== NIBAN2 (Niban apoptosis regulator 2), Canis lupus ==

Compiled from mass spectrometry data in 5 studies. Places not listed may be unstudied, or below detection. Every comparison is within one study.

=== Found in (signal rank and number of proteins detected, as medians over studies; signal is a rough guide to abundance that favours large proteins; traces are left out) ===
- endothelial colony-forming cells	#370 of 7200 (1 study)
- SI-6 cells (Canis lupus familiaris with Influenza A virus)	#430 of 1300 (1 study)
- mammary tumor	#540 of 2000 (1 study)
- MDCK cells (Canis lupus familiaris with Influenza A virus)	#450 of 1300 (1 study)

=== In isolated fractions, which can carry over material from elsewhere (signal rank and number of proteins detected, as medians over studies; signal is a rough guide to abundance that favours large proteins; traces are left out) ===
- MDCK cells, extracellular vesicles	#160 of 570 (1 study)
- proximal colon, mucus	#570 of 3200 (1 study)
- distal colon, mucus	#650 of 3600 (1 study)
- cecum, mucus	#750 of 2700 (1 study)

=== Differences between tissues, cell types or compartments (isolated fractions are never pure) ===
- proximal colon vs jejunum — gastrointestinal mucus from dogs — 8.4× higher (n=2)